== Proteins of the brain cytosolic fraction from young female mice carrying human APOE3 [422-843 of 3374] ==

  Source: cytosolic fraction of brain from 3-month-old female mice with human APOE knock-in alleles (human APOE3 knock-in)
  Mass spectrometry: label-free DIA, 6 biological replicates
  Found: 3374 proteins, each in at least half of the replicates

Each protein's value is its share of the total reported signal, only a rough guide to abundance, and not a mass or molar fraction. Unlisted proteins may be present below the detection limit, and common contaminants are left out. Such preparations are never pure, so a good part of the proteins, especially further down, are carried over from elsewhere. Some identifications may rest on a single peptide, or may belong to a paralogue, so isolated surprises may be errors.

Gene	Amount (%)	Usual location
Srm	0.035	
Cct7	0.035	cytoplasm
Tollip	0.035	cytoplasm and endosome
Rhoa	0.035	cell membrane and cytoplasm
Rps6	0.035	cytoplasm and nucleus
Ap1b1	0.035	cytoplasmic vesicle and clathrin-coated vesicle membrane
Pip5k1c	0.035	cell membrane and endomembrane system
Pde1b	0.035	cytoplasm and cytosol
Tubb1	0.035	cytoplasm and cytoskeleton
Rpl14	0.035	cytoplasm
Cap2	0.035	cell membrane
Ca8	0.035	
Ppp2r2a	0.034	
Aldh1a1	0.034	cytoplasm and cytosol
Ckm	0.034	cytoplasm
Tubal3	0.034	cytoplasm and cytoskeleton
Ube2l3	0.034	nucleus and cytoplasm
Cdk5	0.034	nucleus and cytoplasm
Blvrb	0.034	cytoplasm
Cct5	0.034	cytoplasm and cytoskeleton
Rps3	0.034	cytoplasm and nucleus
Get3	0.034	cytoplasm and endoplasmic reticulum
Pitpna	0.034	cytoplasm and nucleus
Psmc1	0.033	cytoplasm and nucleus
Omg	0.033	cell membrane
Prkar2b	0.033	cytoplasm and cell membrane
Rack1	0.033	cell membrane and cytoplasm
Rps13	0.033	cytoplasm and nucleus
Mapk10	0.033	cytoplasm and membrane
Gsr	0.033	mitochondrion and cytoplasm
Ppp1cb	0.033	cytoplasm and nucleus
Ubqln1	0.033	nucleus and cytoplasm
Spr	0.033	cytoplasm
Gars1	0.032	cytoplasm and mitochondrion
Taldo1	0.032	nucleus and cytoplasm
Pls3	0.032	cytoplasm
Ncam1	0.032	cell membrane
Eif4h	0.032	cytoplasm and perinuclear region
Anp32a	0.032	nucleus and cytoplasm
Gulo	0.032	microsome membrane and endoplasmic reticulum
Sv2a	0.032	presynapse and cytoplasmic vesicle
Gh1	0.032	secreted
Naxe	0.032	mitochondrion and secreted
Khsrp	0.032	nucleus and cytoplasm
Pafah1b3	0.031	cytoplasm
Uchl3	0.031	cytoplasm
Psma3	0.031	cytoplasm and nucleus
Bcat1	0.031	cytoplasm
Nsfl1c	0.031	nucleus and Golgi
Ahsa1	0.031	cytoplasm and cytosol
Mal2	0.031	cell membrane and apical cell membrane
Vars1	0.031	
Dynlrb1	0.031	cytoplasm and cytoskeleton
Ipo5	0.031	cytoplasm and nucleus
Rufy3	0.031	cytoplasm and endomembrane system
Enoph1	0.031	cytoplasm and nucleus
Dmxl2	0.031	cytoplasmic vesicle and secretory vesicle
Eef1d	0.031	nucleus
Slc17a7	0.03	cytoplasmic vesicle and secretory vesicle
Psmb4	0.03	cytoplasm and nucleus
G6pdx	0.03	cytoplasm and cytosol
Atp6v1c1	0.03	cytoplasmic vesicle and secretory vesicle
Aak1	0.03	cell membrane and membrane
Acadl	0.03	mitochondrion
Eprs1	0.03	cytoplasm and cytosol
Ube2m	0.03	
Snx12	0.03	membrane
Sec31a	0.03	cytoplasm and cytoplasmic vesicle
Hadh	0.03	mitochondrion and nucleus
Rpl11	0.029	nucleus and nucleolus
Cct6a	0.029	cytoplasm
Pgrmc1	0.029	microsome membrane and endoplasmic reticulum
Txndc17	0.029	cytoplasm
Tom1l2	0.029	
Vapa	0.029	endoplasmic reticulum and cell membrane
Atic	0.029	cytoplasm and cytosol
Rps14	0.029	cytoplasm and nucleus
Dnajc6	0.029	cytoplasmic vesicle and clathrin-coated vesicle
Aars1	0.029	cytoplasm and nucleus
Epdr1	0.029	lysosome and secreted
Mif	0.029	secreted and cytoplasm
Serpinb1a	0.029	secreted and cytoplasm
Nefh	0.029	cytoplasm and cytoskeleton
Ensa	0.029	cytoplasm
Rab5a	0.029	cell membrane and early endosome membrane
Cyfip2	0.029	cytoplasm and nucleus
Septin6	0.029	cytoplasm and cytoskeleton
Rpl7	0.028	cytoplasm
Uqcrc2	0.028	mitochondrion
Wars1	0.028	cytoplasm
Hsd17b10	0.028	mitochondrion
Rps28	0.028	cytoplasm and cytosol
Cops8	0.028	cytoplasm and nucleus
Aldh7a1	0.028	cytoplasm and cytosol
Psmb5	0.028	cytoplasm and nucleus
Pdia6	0.028	endoplasmic reticulum and cell membrane
Apoa1	0.028	secreted
Rab14	0.028	recycling endosome and early endosome membrane
Nherf1	0.028	cytoplasm and apical cell membrane
Rpl4	0.028	cytoplasm
Ogt	0.028	cytoplasm and nucleus
Yars1	0.028	cytoplasm and nucleus
Selenoo	0.028	mitochondrion
Cops4	0.028	cytoplasm and nucleus
Idh2	0.027	mitochondrion
Prdm16	0.027	nucleus and cytoplasm
Ppp3cc	0.027	mitochondrion
Mat2b	0.027	
Ugp2	0.027	cytoplasm
Tufm	0.027	mitochondrion
Auh	0.027	mitochondrion
Septin4	0.027	cytoplasm and cell projection
Dync1li1	0.027	cytoplasm and chromosome
Rab7a	0.027	cytoplasmic vesicle and phagosome membrane
Fus	0.027	nucleus
Acot2	0.027	mitochondrion
Glrx3	0.027	cytoplasm and cytosol
Uggt1	0.027	endoplasmic reticulum
Tpt1	0.027	cytoplasm
Ubqln2	0.026	cytoplasm and nucleus
Selenbp1	0.026	nucleus and cytoplasm
Ehd3	0.026	recycling endosome membrane and cell membrane
Psmd3	0.026	
Pgd	0.026	cytoplasm
Sgip1	0.026	membrane and clathrin-coated pit
Tsn	0.026	cytoplasm and nucleus
Acat2	0.026	cytoplasm and cytosol
Ppme1	0.026	
Isyna1	0.026	cytoplasm
Psmb6	0.026	cytoplasm and nucleus
Crk	0.026	cytoplasm and cell membrane
Acta1	0.026	cytoplasm and cytoskeleton
Txnrd1	0.026	cytoplasm
Pcbp2	0.026	nucleus and cytoplasm
Kpnb1	0.026	cytoplasm and nucleus
Rpl27	0.026	cytoplasm and cytosol
Srr	0.026	
Napb	0.026	membrane
Acaa2	0.026	mitochondrion
Cab39	0.026	cytoplasm
Rpl12	0.026	cytoplasm
Dusp3	0.026	nucleus and cytoplasm
Kpna3	0.026	cytoplasm and nucleus
Ncl	0.026	nucleus and nucleolus
Myh10	0.025	cell projection and lamellipodium
Prpsap2	0.025	
Tf	0.025	secreted
Rpl18	0.025	cytoplasm and cytosol
Osbpl1a	0.025	late endosome
Aldh1a7	0.025	cytoplasm
Ppp2ca	0.025	cytoplasm and nucleus
Cpne1	0.025	nucleus and cytoplasm
Tbcb	0.025	cytoplasm and cytoskeleton
Dars1	0.025	cytoplasm
Nutf2	0.025	cytoplasm and cytosol
Slc1a3	0.025	cell membrane
Wbp2	0.025	cytoplasm and nucleus
Psma5	0.025	cytoplasm and nucleus
Ak3	0.025	mitochondrion
Psmc4	0.025	cytoplasm and nucleus
Dctn1	0.025	cytoplasm and cytoskeleton
Myl6	0.025	
Aco1	0.025	cytoplasm and cytosol
Skp1	0.025	
Rab2a	0.024	endoplasmic reticulum and melanosome
Adk	0.024	nucleus and cytoplasm
Hmox2	0.024	microsome membrane and endoplasmic reticulum
Ufm1	0.024	nucleus and cytoplasm
Pdap1	0.024	
Crkl	0.024	
Ppp5c	0.024	nucleus and cytoplasm
Purb	0.024	nucleus
Dbn1	0.024	cytoplasm and cell projection
Pmpcb	0.024	mitochondrion
Vat1	0.024	cytoplasm and mitochondrion
Mat2a	0.024	
Rpl26	0.024	cytoplasm
Rpl7a	0.024	cytoplasm
Srsf3	0.024	nucleus and cytoplasm
Atp6v0c	0.024	cytoplasmic vesicle and clathrin-coated vesicle membrane
Myo5a	0.024	
Psmc6	0.024	cytoplasm and nucleus
Oat	0.024	mitochondrion
Sh3glb2	0.024	cytoplasm
Nap1l1	0.024	nucleus and cytoplasm
Ranbp1	0.024	
Nars1	0.024	cytoplasm
Dync1i1	0.024	cytoplasm and chromosome
Gnb1	0.024	
Hspa1a	0.024	cytoplasm and nucleus
Gps1	0.024	cytoplasm and nucleus
Blvra	0.023	cytoplasm and cytosol
Idh3g	0.023	mitochondrion
Sh3bgrl3	0.023	cytoplasm and cytosol
Eif4b	0.023	
Gnai1	0.023	nucleus and cytoplasm
Cops6	0.023	cytoplasm and nucleus
Gmps	0.023	cytoplasm and cytosol
Rpl5	0.023	cytoplasm and nucleus
Epn1	0.023	cytoplasm and cell membrane
Lta4h	0.023	cytoplasm
Ube2d2	0.023	
Atp6v1f	0.023	cytoplasmic vesicle and secretory vesicle
Hibadh	0.023	mitochondrion
Coro1c	0.023	cell membrane and cell projection
Rps19	0.023	cytoplasm and nucleus
Cops2	0.023	cytoplasm and nucleus
Akr1e2	0.023	cytoplasm
Tpm1	0.023	cytoplasm and cytoskeleton
Hdgf	0.023	nucleus and cytoplasm
Slc25a3	0.023	mitochondrion
Epb41l2	0.023	cytoplasm and cytoskeleton
Npm1	0.023	nucleus and nucleolus
Pip4k2a	0.023	cell membrane and nucleus
Trim28	0.023	nucleus
Prps1	0.023	
Rpl23a	0.023	cytoplasm and nucleus
Cacybp	0.023	nucleus and cytoplasm
Cyb5b	0.023	mitochondrion
Hnrnpa3	0.022	nucleus
Dclk1	0.022	
Psmc2	0.022	cytoplasm
Nmt1	0.022	cytoplasm and cytosol
Psmc3	0.022	cytoplasm and nucleus
Gmfb	0.022	
Fkbp4	0.022	cytoplasm and cytosol
Echs1	0.022	mitochondrion
Rnh1	0.022	cytoplasm and nucleus
Adss1	0.022	cytoplasm and membrane
Ppm1a	0.022	nucleus and cytoplasm
Arhgap1	0.022	cytoplasm
Erp29	0.022	endoplasmic reticulum and melanosome
Rnpep	0.022	secreted
Rps3a	0.022	cytoplasm and nucleus
Psma4	0.022	cytoplasm and nucleus
Arl3	0.022	Golgi and cytoplasm
Rpl10a	0.022	cytoplasm
Nampt	0.022	nucleus and cytoplasm
Ddb1	0.022	cytoplasm and nucleus
Prkacb	0.022	cytoplasm and cell membrane
Hk2	0.022	mitochondrion and cytoplasm
Eif3f	0.022	cytoplasm
Dynll2	0.022	cytoplasm and cytoskeleton
Actr3b	0.021	cytoplasm and cytoskeleton
Hyou1	0.021	endoplasmic reticulum
Ctsb	0.021	lysosome and melanosome
Fah	0.021	
Phpt1	0.021	cytoplasm
Cttn	0.021	cytoplasm and cytoskeleton
Ctbp1	0.021	cytoplasm and nucleus
Ppp2r5e	0.021	cytoplasm
Thop1	0.021	cytoplasm
Atp2a2	0.021	endoplasmic reticulum and sarcoplasmic reticulum membrane
Rgs6	0.021	cytoplasm and cytosol
Eif3g	0.021	cytoplasm and nucleus
Psma2	0.021	cytoplasm and nucleus
Rogdi	0.021	nucleus and presynapse
Eif4a3	0.021	nucleus and cytoplasm
P4hb	0.021	endoplasmic reticulum and melanosome
Pzp	0.021	secreted
Coro1b	0.021	cytoplasm and cytoskeleton
Abce1	0.021	cytoplasm and mitochondrion
Gss	0.021	
Acyp2	0.021	
Sec14l2	0.021	cytoplasm and nucleus
Atox1	0.021	
Cdc42	0.021	cell membrane and midbody
Lancl2	0.021	nucleus and cytoplasm
Prep	0.02	cytoplasm
Rps2	0.02	cytoplasm and nucleus
Rpl17	0.02	cytoplasm
Pld3	0.02	endoplasmic reticulum and lysosome
Gsk3a	0.02	
Rap1a	0.02	cell membrane and cell junction
Rpl21	0.02	cytoplasm and cytosol
Hnrnpa1	0.02	nucleus and cytoplasm
Ap3b2	0.02	cytoplasmic vesicle and clathrin-coated vesicle membrane
Hcfc1	0.02	nucleus and cytoplasm
Rad23b	0.02	nucleus and cytoplasm
Acsf2	0.02	mitochondrion
Eci1	0.02	mitochondrion
Gnl1	0.02	
Adss2	0.02	cytoplasm and mitochondrion
Csnk2a1	0.02	nucleus
Sh3bgrl2	0.02	nucleus
Psmd9	0.02	
Rps8	0.02	cytoplasm and membrane
Gna11	0.02	cell membrane and cytoplasm
Xpnpep1	0.02	cytoplasm and cytosol
Aspa	0.02	cytoplasm and nucleus
Psmc5	0.02	cytoplasm and nucleus
Slc6a11	0.02	cell membrane
Carhsp1	0.02	cytoplasm and p-body
Kiaa0513	0.02	
Map4	0.02	cytoplasm and cytoskeleton
Hnrnpab	0.02	nucleus and cytoplasm
Epm2aip1	0.019	endoplasmic reticulum
Gad1	0.019	
Htt	0.019	cytoplasm and nucleus
Nptn	0.019	cell membrane and postsynaptic density
Tuba8	0.019	cytoplasm and cytoskeleton
Snx1	0.019	endosome membrane and Golgi
Dnpep	0.019	cytoplasm
Tppp3	0.019	cytoplasm and cytoskeleton
Fahd2a	0.019	mitochondrion
Set	0.019	cytoplasm and cytosol
Me1	0.019	cytoplasm
Map2k4	0.019	cytoplasm and nucleus
Psmd6	0.019	
Twf1	0.019	cytoplasm and cytoskeleton
Endod1	0.019	secreted
Vps26b	0.019	cytoplasm and membrane
Rala	0.019	cell membrane and cleavage furrow
Kctd12	0.019	presynaptic cell membrane and postsynaptic cell membrane
Bpnt1	0.019	
Nckap1	0.019	cell membrane and cell projection
Rps15a	0.019	cytoplasm and nucleus
Echdc1	0.019	cytoplasm and cytosol
Rpl36	0.019	cytoplasm and cytosol
Aldh9a1	0.019	cytoplasm and cytosol
Atp6v1b1	0.019	apical cell membrane and basolateral cell membrane
Pals2	0.019	membrane
Rpl32	0.019	cytoplasm
Eea1	0.019	cytoplasm and early endosome membrane
Cst3	0.019	secreted
Nap1l4	0.019	nucleus and cytoplasm
Pacs1	0.019	Golgi
Ap1m1	0.019	Golgi and cytoplasmic vesicle
Smap1	0.019	cell membrane
Sar1b	0.019	endoplasmic reticulum and Golgi
Gphn	0.019	postsynaptic cell membrane and cell membrane
Ndrg4	0.019	cytoplasm and cytosol
Gap43	0.019	cell membrane and cell projection
Cse1l	0.019	cytoplasm and nucleus
Bphl	0.019	mitochondrion
Mybbp1a	0.019	nucleus and nucleolus
Ewsr1	0.019	nucleus and cytoplasm
Ptms	0.018	
Pygl	0.018	cytoplasm and cytosol
Psd3	0.018	cell membrane and cell projection
Flot2	0.018	cell membrane and membrane
Ube2o	0.018	cytoplasm and nucleus
Ampd2	0.018	
Rpl24	0.018	cytoplasm
Rab3c	0.018	cell membrane
Mdp1	0.018	
Inpp1	0.018	
Nipsnap2	0.018	mitochondrion and cytoplasm
Cyth2	0.018	cell membrane and cytoplasm
Akr7a2	0.018	mitochondrion and Golgi
Syncrip	0.018	nucleus and nucleoplasm
Kif21a	0.018	cytoplasm and cytoskeleton
Ass1	0.018	cytoplasm and cytosol
Psmd11	0.018	
Rtcb	0.018	nucleus and cytoplasm
Gsk3b	0.018	cytoplasm and nucleus
Napa	0.018	cell membrane
Coro2b	0.018	cytoplasm and cytoskeleton
Ncoa7	0.018	nucleus
Pde1a	0.018	cell projection and cilium
Rpl13a	0.018	cytoplasm
Tars1	0.018	cytoplasm
Syt2	0.018	cytoplasmic vesicle and secretory vesicle
Nfasc	0.018	cell membrane
Lypla2	0.018	cytoplasm
Ntm	0.018	cell membrane
Ddc	0.018	
Hars1	0.018	cytoplasm
Rpl31	0.018	cytoplasm
Prkaca	0.017	cytoplasm and cell membrane
Cryab	0.017	cytoplasm and cytosol
Atp1b2	0.017	cell membrane
Aldh4a1	0.017	mitochondrion
Rps4x	0.017	cytoplasm and nucleus
Atp6ap1	0.017	endoplasmic reticulum and cytoplasmic vesicle
Pnp	0.017	cytoplasm
Rabggta	0.017	
Klc1	0.017	cell projection and growth cone
Eif2s1	0.017	cytoplasm and stress granule
Serpinb6	0.017	cytoplasm
Chordc1	0.017	
Lonp1	0.017	mitochondrion
Cops3	0.017	cytoplasm and nucleus
Vps26a	0.017	cytoplasm and endosome membrane
Eif3e	0.017	cytoplasm and nucleus
Slk	0.017	cytoplasm
Ufc1	0.017	
Kif5c	0.017	cytoplasm and cytoskeleton
Cpne6	0.017	cytoplasm and cell membrane
Cdc37	0.017	cytoplasm
Them4	0.017	cell membrane and cell projection
Ccsap	0.017	cytoplasm and cytoskeleton
Ube2k	0.017	cytoplasm
Ppa2	0.017	mitochondrion
Marcks	0.017	cell membrane and cytoplasm
Tln2	0.017	cytoplasm and cell junction
Cstb	0.017	cytoplasm
Iars2	0.017	mitochondrion
Hadha	0.017	mitochondrion
Sugt1	0.017	cytoplasm and nucleus
Prmt1	0.017	nucleus and nucleoplasm
Syt5	0.017	cytoplasmic vesicle and secretory vesicle
Atp2b2	0.017	cell membrane and apical cell membrane
Psph	0.017	cytoplasm and cytosol
Pfas	0.017	cytoplasm
Lancl1	0.017	cytoplasm and cell membrane
Myl12b	0.017	
Sub1	0.017	nucleus
Capns1	0.017	cytoplasm and cell membrane
Dlg1	0.017	cell membrane and basolateral cell membrane
Brsk2	0.016	cytoplasm and cytoskeleton
Trio	0.016	cytoplasm and cell projection
Gnb2	0.016	cytoplasm and perinuclear region
Cuta	0.016	
Uba1y	0.016	
Snx2	0.016	early endosome membrane and cell projection
Nif3l1	0.016	cytoplasm and nucleus
Mtco2	0.016	mitochondrion
Dlg2	0.016	cell membrane and postsynaptic density
Pccb	0.016	mitochondrion
Ptpn11	0.016	cytoplasm
Rpl23	0.016	cytoplasm